Proteome of about 100 human MEC-1 chronic lymphocytic leukaemia B cells processed on a microfluidic chip (rows 1–384 of 3843)

MEC-1 is a human cell line derived from B-cell chronic lymphocytic leukaemia that grows in suspension. About a hundred cells were trapped by size in an integrated microfluidic chip, which lysed them and digested and desalted their proteins in one device. The peptides were analysed by label-free data-independent acquisition mass spectrometry using a spectral library built for this cell line.

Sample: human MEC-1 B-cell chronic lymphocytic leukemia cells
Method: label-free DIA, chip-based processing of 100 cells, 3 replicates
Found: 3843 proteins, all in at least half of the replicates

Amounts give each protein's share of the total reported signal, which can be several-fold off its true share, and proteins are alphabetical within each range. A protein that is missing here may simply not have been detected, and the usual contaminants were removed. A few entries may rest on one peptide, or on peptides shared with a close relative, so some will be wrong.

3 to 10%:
gene_name,protein
H2AC4/H2AC25/H2AC6,Histone H2A type 1-B/E
H2BC11/H2BC17/H2BC3/…,Histone H2B type 1-J
H3C1/H3-4/H3C15,Histone H3.1
H4C1,Histone H4

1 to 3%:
gene,name
ACTB/ACTG1,"Actin, cytoplasmic 1"
EEF1A1,Elongation factor 1-alpha 1
GAPDH,Glyceraldehyde-3-phosphate dehydrogenase

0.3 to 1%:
gene_name,name
ACTBL2,Beta-actin-like protein 2
ALDOA,Fructose-bisphosphate aldolase A
ATP5F1A,"ATP synthase F(1) complex subunit alpha, mitochondrial"
ATP5F1B,"ATP synthase F(1) complex subunit beta, mitochondrial"
EEF2,Elongation factor 2
H1-2,Histone H1.2
H1-5,Histone H1.5
H2BC12/H2BC5/H2BC4/…,Histone H2B type 1-K
HNRNPA2B1,Heterogeneous nuclear ribonucleoproteins A2/B1
HNRNPC,Heterogeneous nuclear ribonucleoproteins C1/C2
HSP90AB1,Heat shock protein HSP 90-beta
HSPE1,"10 kDa heat shock protein, mitochondrial"
LDHA,L-lactate dehydrogenase A chain
LDHB,L-lactate dehydrogenase B chain
NCL,Nucleolin
PKM,Pyruvate kinase PKM
PPIA,Peptidyl-prolyl cis-trans isomerase A
PRDX1,Peroxiredoxin-1
RAN,GTP-binding nuclear protein Ran
RPS16,Small ribosomal subunit protein uS9
TUBA1B/TUBA1A,Tubulin alpha-1B chain
TUBB,Tubulin beta chain
UBB/UBC/RPS27A/…,Polyubiquitin-B

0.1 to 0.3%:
gene,protein
ANXA6,Annexin A6
CCT8,T-complex protein 1 subunit theta
CFL1,Cofilin-1
CORO1A,Coronin-1A
DDX21,Nucleolar RNA helicase 2
DDX39A,ATP-dependent RNA helicase DDX39A
DDX5,Probable ATP-dependent RNA helicase DDX5
DPYSL5,Dihydropyrimidinase-related protein 5
EEF1B2,Elongation factor 1-beta
EEF1D,Elongation factor 1-delta
EEF1G,Elongation factor 1-gamma
EIF4A2,Eukaryotic initiation factor 4A-II
ENO1,Alpha-enolase
FUS,RNA-binding protein FUS
H2AC21,Histone H2A type 2-B
H2AZ1/H2AZ2,Histone H2A.Z
HLA-DRB1,"HLA class II histocompatibility antigen, DRB1 beta chain"
HNRNPA1,Heterogeneous nuclear ribonucleoprotein A1
HNRNPD,Heterogeneous nuclear ribonucleoprotein D0
HNRNPH1,Heterogeneous nuclear ribonucleoprotein H
HNRNPK,Heterogeneous nuclear ribonucleoprotein K
HNRNPU,Heterogeneous nuclear ribonucleoprotein U
HSP90AA1,Heat shock protein HSP 90-alpha
HSP90B1,Endoplasmin
HSPA1A/HSPA1B,Heat shock 70 kDa protein 1A
HSPA5,Endoplasmic reticulum chaperone BiP
HSPA8,Heat shock cognate 71 kDa protein
HSPD1,"60 kDa heat shock protein, mitochondrial"
IMPDH2,Inosine-5'-monophosphate dehydrogenase 2
ITSN2,Intersectin-2
LCP1,Plastin-2
MDH1,"Malate dehydrogenase, cytoplasmic"
MDH2,"Malate dehydrogenase, mitochondrial"
MSN,Moesin
NDUFA13,NADH dehydrogenase [ubiquinone] 1 alpha subcomplex subunit 13
NME1,Nucleoside diphosphate kinase A
NPM1,Nucleophosmin
NUP205,Nuclear pore complex protein Nup205
PA2G4,Proliferation-associated protein 2G4
PABPC1,Polyadenylate-binding protein 1
PDIA3,Protein disulfide-isomerase A3
PGK1,Phosphoglycerate kinase 1
PHB1,Prohibitin 1
PHB2,Prohibitin-2
PPIB,Peptidyl-prolyl cis-trans isomerase B
PRDX3,"Thioredoxin-dependent peroxide reductase, mitochondrial"
PSME1,Proteasome activator complex subunit 1
RACK1,Small ribosomal subunit protein RACK1
RPL11,Large ribosomal subunit protein uL5
RPL12,Large ribosomal subunit protein uL11
RPL13,Large ribosomal subunit protein eL13
RPL13A,Large ribosomal subunit protein uL13
RPL17,Large ribosomal subunit protein uL22
RPL22,Large ribosomal subunit protein eL22
RPL26L1,Ribosomal protein uL24-like
RPL27,Large ribosomal subunit protein eL27
RPL27A,Large ribosomal subunit protein uL15
RPL31,Large ribosomal subunit protein eL31
RPL35,Large ribosomal subunit protein uL29
RPL6,Large ribosomal subunit protein eL6
RPL7,Large ribosomal subunit protein uL30
RPL7A,Large ribosomal subunit protein eL8
RPL8,Large ribosomal subunit protein uL2
RPLP2,Large ribosomal subunit protein P2
RPS12,Small ribosomal subunit protein eS12
RPS13,Small ribosomal subunit protein uS15
RPS14,Small ribosomal subunit protein uS11
RPS15A,Small ribosomal subunit protein uS8
RPS18,Small ribosomal subunit protein uS13
RPS2,Small ribosomal subunit protein uS5
RPS25,Small ribosomal subunit protein eS25
RPS26,Small ribosomal subunit protein eS26
RPS28,Small ribosomal subunit protein eS28
RPS3,Small ribosomal subunit protein uS3
RPS3A,Small ribosomal subunit protein eS1
RPS4X,"Small ribosomal subunit protein eS4, X isoform"
RPS8,Small ribosomal subunit protein eS8
RPS9,Small ribosomal subunit protein uS4
RPSA,Small ribosomal subunit protein uS2
SET,Protein SET
SLC25A5,ADP/ATP translocase 2
SLC25A6,ADP/ATP translocase 3
STMN1,Stathmin
TALDO1,Transaldolase
TPM4,Tropomyosin alpha-4 chain
TUBB4B,Tubulin beta-4B chain
TUFM,"Elongation factor Tu, mitochondrial"
TXN,Thioredoxin
U2AF1,Splicing factor U2AF 35 kDa subunit
YWHAB,14-3-3 protein beta/alpha

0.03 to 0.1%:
symbol,description
ABCE1,ATP-binding cassette sub-family E member 1
ABL1,Tyrosine-protein kinase ABL1
ACAA2,"3-ketoacyl-CoA thiolase, mitochondrial"
ACP1,Low molecular weight phosphotyrosine protein phosphatase
ACTA2/ACTG2/ACTC1/…,"Actin, aortic smooth muscle"
ADK,Adenosine kinase
AHCY,Adenosylhomocysteinase
AK2,"Adenylate kinase 2, mitochondrial"
AKR1B1,Aldo-keto reductase family 1 member B1
ALYREF,THO complex subunit 4
ANP32A,Acidic leucine-rich nuclear phosphoprotein 32 family member A
ANXA5,Annexin A5
APRT,Adenine phosphoribosyltransferase
ARF3/ARF1,ADP-ribosylation factor 3
ARPC3,Actin-related protein 2/3 complex subunit 3
ARPC4,Actin-related protein 2/3 complex subunit 4
ARPC5,Actin-related protein 2/3 complex subunit 5
ATIC,Bifunctional purine biosynthesis protein ATIC
ATP5F1C,"ATP synthase F(1) complex subunit gamma, mitochondrial"
ATP5F1D,"ATP synthase F(1) complex subunit delta, mitochondrial"
ATP5MG,"ATP synthase F(0) complex subunit g, mitochondrial"
ATP5PO,"ATP synthase peripheral stalk subunit OSCP, mitochondrial"
BSG,Basigin
BUB3,Mitotic checkpoint protein BUB3
CALM1,Calmodulin
CAND1,Cullin-associated NEDD8-dissociated protein 1
CANX,Calnexin
CAP1,Adenylyl cyclase-associated protein 1
CAPZA2,F-actin-capping protein subunit alpha-2
CBX3,Chromobox protein homolog 3
CCT2,T-complex protein 1 subunit beta
CCT3,T-complex protein 1 subunit gamma
CCT4,T-complex protein 1 subunit delta
CCT6A,T-complex protein 1 subunit zeta
CCT7,T-complex protein 1 subunit eta
CDK1,Cyclin-dependent kinase 1
CLTC,Clathrin heavy chain 1
COTL1,Coactosin-like protein
COX4I1,"Cytochrome c oxidase subunit 4 isoform 1, mitochondrial"
COX6C,Cytochrome c oxidase subunit 6C
COX7A2,"Cytochrome c oxidase subunit 7A2, mitochondrial"
CS,"Citrate synthase, mitochondrial"
CSE1L,Exportin-2
DDB1,DNA damage-binding protein 1
DDOST,Dolichyl-diphosphooligosaccharide--protein glycosyltransferase 48 kDa subunit
DDX3X,ATP-dependent RNA helicase DDX3X
DEK,Protein DEK
DHX15,ATP-dependent RNA helicase DHX15
DHX9,ATP-dependent RNA helicase A
EARS2,"Nondiscriminating glutamyl-tRNA synthetase EARS2, mitochondrial"
EDF1,Endothelial differentiation-related factor 1
EIF2S1,Eukaryotic translation initiation factor 2 subunit 1
EIF3A,Eukaryotic translation initiation factor 3 subunit A
EIF3B,Eukaryotic translation initiation factor 3 subunit B
EIF3D,Eukaryotic translation initiation factor 3 subunit D
EIF3G,Eukaryotic translation initiation factor 3 subunit G
EIF3I,Eukaryotic translation initiation factor 3 subunit I
EIF4A1,Eukaryotic initiation factor 4A-I
EIF4A3,Eukaryotic initiation factor 4A-III
EIF4G1,Eukaryotic translation initiation factor 4 gamma 1
EIF4H,Eukaryotic translation initiation factor 4H
EIF5A,Eukaryotic translation initiation factor 5A-1
ELAVL1,ELAV-like protein 1
ERP29,Endoplasmic reticulum resident protein 29
ERP44,Endoplasmic reticulum resident protein 44
EWSR1,RNA-binding protein EWS
FABP5,Fatty acid-binding protein 5
FARSB,Phenylalanine--tRNA ligase beta subunit
FASN,Fatty acid synthase
FAU,Ubiquitin-like FUBI-ribosomal protein eS30 fusion protein
FBL,rRNA 2'-O-methyltransferase fibrillarin
FEN1,Flap endonuclease 1
FKBP1A,Peptidyl-prolyl cis-trans isomerase FKBP1A
FKBP4,Peptidyl-prolyl cis-trans isomerase FKBP4
FMNL1,Formin-like protein 1
GANAB,Neutral alpha-glucosidase AB
GARS1,Glycine--tRNA ligase
GART,Trifunctional purine biosynthetic protein adenosine-3
GDI2,Rab GDP dissociation inhibitor beta
GLRX3,Glutaredoxin-3
GSTO1,Glutathione S-transferase omega-1
HLA-B,"HLA class I histocompatibility antigen, B alpha chain"
HLA-DQB1,"HLA class II histocompatibility antigen, DQ beta 1 chain"
HLA-DRA,"HLA class II histocompatibility antigen, DR alpha chain"
HMGA1,High mobility group protein HMG-I/HMG-Y
HMGB1,High mobility group protein B1
HMGB2,High mobility group protein B2
HNRNPA3,Heterogeneous nuclear ribonucleoprotein A3
HNRNPDL,Heterogeneous nuclear ribonucleoprotein D-like
HNRNPM,Heterogeneous nuclear ribonucleoprotein M
HSD17B10,3-hydroxyacyl-CoA dehydrogenase type-2
HSPA9,"Stress-70 protein, mitochondrial"
ILF2,Interleukin enhancer-binding factor 2
ILF3,Interleukin enhancer-binding factor 3
KHSRP,Far upstream element-binding protein 2
LAMP1,Lysosome-associated membrane glycoprotein 1
LAP3,Cytosol aminopeptidase
LASP1,LIM and SH3 domain protein 1
LBR,Delta(14)-sterol reductase LBR
LGALS1,Galectin-1
LMAN2,Vesicular integral-membrane protein VIP36
LMNA,Prelamin-A/C
LMNB1,Lamin-B1
LMNB2,Lamin-B2
LRPPRC,"Leucine-rich PPR motif-containing protein, mitochondrial"
LRRC47,Leucine-rich repeat-containing protein 47
LSM7,U6 snRNA-associated Sm-like protein LSm7
MACROH2A1,Core histone macro-H2A.1
MAT2A,S-adenosylmethionine synthase isoform type-2
MATR3,Matrin-3
MCM2,DNA replication licensing factor MCM2
MCM3,DNA replication licensing factor MCM3
MCM5,DNA replication licensing factor MCM5
MCM6,DNA replication licensing factor MCM6
MCM7,DNA replication licensing factor MCM7
MIF,Macrophage migration inhibitory factor
MKI67,Proliferation marker protein Ki-67
MRTO4,mRNA turnover protein 4 homolog
MT-CO2,Cytochrome c oxidase subunit 2
MTHFD1,"C-1-tetrahydrofolate synthase, cytoplasmic"
MTHFD2,"Bifunctional methylenetetrahydrofolate dehydrogenase/cyclohydrolase, mitochondrial"
MYH9,Myosin-9
MYL12B/MYL12A,Myosin regulatory light chain 12B
MYL6,Myosin light polypeptide 6
NAP1L4,Nucleosome assembly protein 1-like 4
NASP,Nuclear autoantigenic sperm protein
NAT10,RNA cytidine acetyltransferase
NEDD8,Ubiquitin-like protein NEDD8
NOA1,Nitric oxide-associated protein 1
NONO,Non-POU domain-containing octamer-binding protein
NOP2,28S rRNA (cytosine(4447)-C(5))-methyltransferase
NOP56,Nucleolar protein 56
NUDC,Nuclear migration protein nudC
P4HB,Protein disulfide-isomerase
PAICS,Bifunctional phosphoribosylaminoimidazole carboxylase/phosphoribosylaminoimidazole succinocarboxamide synthetase
PARK7,Parkinson disease protein 7
PARP1,Poly [ADP-ribose] polymerase 1
PCBP1,Poly(rC)-binding protein 1
PCNA,Proliferating cell nuclear antigen
PDIA4,Protein disulfide-isomerase A4
PDIA6,Protein disulfide-isomerase A6
PDLIM1,PDZ and LIM domain protein 1
PFN1,Profilin-1
PGAM1,Phosphoglycerate mutase 1
PGD,"6-phosphogluconate dehydrogenase, decarboxylating"
PPA1,Inorganic pyrophosphatase
PRDX2,Peroxiredoxin-2
PRDX6,Peroxiredoxin-6
PRKDC,DNA-dependent protein kinase catalytic subunit
PRMT1,Protein arginine N-methyltransferase 1
PSMA1,Proteasome subunit alpha type-1
PSMA3,Proteasome subunit alpha type-3
PSMA4,Proteasome subunit alpha type-4
PSMA5,Proteasome subunit alpha type-5
PSMA6,Proteasome subunit alpha type-6
PSMA7,Proteasome subunit alpha type-7
PSMB1,Proteasome subunit beta type-1
PSME2,Proteasome activator complex subunit 2
PTBP1,Polypyrimidine tract-binding protein 1
PTPN6,Tyrosine-protein phosphatase non-receptor type 6
RAB11A/RAB11B,Ras-related protein Rab-11A
RAB7A,Ras-related protein Rab-7a
RAC1,Ras-related C3 botulinum toxin substrate 1
RAD23A,UV excision repair protein RAD23 homolog A
RAD23B,UV excision repair protein RAD23 homolog B
RANBP1,Ran-specific GTPase-activating protein
RAP1A,Ras-related protein Rap-1A
RBM14,RNA-binding protein 14
RBMX,"RNA-binding motif protein, X chromosome"
RCC1,Regulator of chromosome condensation
RCC2,Protein RCC2
RDX,Radixin
RPL10A,Large ribosomal subunit protein uL1
RPL14,Large ribosomal subunit protein eL14
RPL15,Large ribosomal subunit protein eL15
RPL23,Large ribosomal subunit protein uL14
RPL23A,Large ribosomal subunit protein uL23
RPL24,Large ribosomal subunit protein eL24
RPL29,Large ribosomal subunit protein eL29
RPL3,Large ribosomal subunit protein uL3
RPL34,Large ribosomal subunit protein eL34
RPL35A,Large ribosomal subunit protein eL33
RPL38,Large ribosomal subunit protein eL38
RPL4,Large ribosomal subunit protein uL4
RPL5,Large ribosomal subunit protein uL18
RPL9,Large ribosomal subunit protein uL6
RPLP0,Large ribosomal subunit protein uL10
RPN1,Dolichyl-diphosphooligosaccharide--protein glycosyltransferase subunit 1
RPN2,Dolichyl-diphosphooligosaccharide--protein glycosyltransferase subunit 2
RPS10,Small ribosomal subunit protein eS10
RPS11,Small ribosomal subunit protein uS17
RPS19,Small ribosomal subunit protein eS19
RPS20,Small ribosomal subunit protein uS10
RPS21,Small ribosomal subunit protein eS21
RPS23,Small ribosomal subunit protein uS12
RPS27,Small ribosomal subunit protein eS27
RPS5,Small ribosomal subunit protein uS7
RPS6,Small ribosomal subunit protein eS6
RPS7,Small ribosomal subunit protein eS7
RSL1D1,Ribosomal L1 domain-containing protein 1
RTN4,Reticulon-4
RUVBL1,RuvB-like 1
RUVBL2,RuvB-like 2
SEC61B,Protein transport protein Sec61 subunit beta
SEPTIN9,Septin-9
SF3B2,Splicing factor 3B subunit 2
SF3B3,Splicing factor 3B subunit 3
SFPQ,"Splicing factor, proline- and glutamine-rich"
SFXN1,Sideroflexin-1
SHMT2,"Serine hydroxymethyltransferase, mitochondrial"
SKP1,S-phase kinase-associated protein 1
SND1,Staphylococcal nuclease domain-containing protein 1
SNRNP70,U1 small nuclear ribonucleoprotein 70 kDa
SNRPD1,Small nuclear ribonucleoprotein Sm D1
SNRPD2,Small nuclear ribonucleoprotein Sm D2
SNRPD3,Small nuclear ribonucleoprotein Sm D3
SNRPE,Small nuclear ribonucleoprotein E
SRM,Spermidine synthase
SRSF1,Serine/arginine-rich splicing factor 1
SRSF2,Serine/arginine-rich splicing factor 2
SRSF3,Serine/arginine-rich splicing factor 3
SRSF6,Serine/arginine-rich splicing factor 6
SRSF7,Serine/arginine-rich splicing factor 7
SSR1,Translocon-associated protein subunit alpha
SSR4,Translocon-associated protein subunit delta
ST13,Hsc70-interacting protein
STIP1,Stress-induced-phosphoprotein 1
SUB1,Activated RNA polymerase II transcriptional coactivator p15
SUMO2,Small ubiquitin-related modifier 2
SYNCRIP,Heterogeneous nuclear ribonucleoprotein Q
SYNGR2,Synaptogyrin-2
TAGLN2,Transgelin-2
TAPBP,Tapasin
TBCA,Tubulin-specific chaperone A
TBR1,T-box brain protein 1
TCP1,T-complex protein 1 subunit alpha
TFRC,Transferrin receptor protein 1
THRAP3,Thyroid hormone receptor-associated protein 3
TKT,Transketolase
TMEM109,Voltage-gated monoatomic cation channel TMEM109
TMEM33,Transmembrane protein 33
TMPO,"Lamina-associated polypeptide 2, isoforms beta/gamma"
TMSB4X,Thymosin beta-4
TOP1,DNA topoisomerase 1
TOP2A,DNA topoisomerase 2-alpha
TPM3,Tropomyosin alpha-3 chain
TRAP1,"Heat shock protein 75 kDa, mitochondrial"
TUBA4A,Tubulin alpha-4A chain
TXNDC5,Thioredoxin domain-containing protein 5
UBA1,Ubiquitin-like modifier-activating enzyme 1
UBE2N,Ubiquitin-conjugating enzyme E2 N
UBE2V1,Ubiquitin-conjugating enzyme E2 variant 1
UBE2V2,Ubiquitin-conjugating enzyme E2 variant 2
UQCRFS1,"Cytochrome b-c1 complex subunit Rieske, mitochondrial"
VCP,Transitional endoplasmic reticulum ATPase
VDAC1,Non-selective voltage-gated ion channel VDAC1
VDAC2,Non-selective voltage-gated ion channel VDAC2
WDR74,WD repeat-containing protein 74
XPO5,Exportin-5
XRCC5,X-ray repair cross-complementing protein 5
XRCC6,X-ray repair cross-complementing protein 6
YBX3,Y-box-binding protein 3
YWHAE,14-3-3 protein epsilon
YWHAZ,14-3-3 protein zeta/delta

Core histones dominate the top of the list, which fits a small lymphoid cell with a large nucleus and little cytoplasm. Leukocyte proteins such as plastin-2 (LCP1) and coronin-1A sit among the abundant rows alongside glycolytic enzymes and ribosomal proteins. With input this small, mainly the more abundant proteins are measured reliably.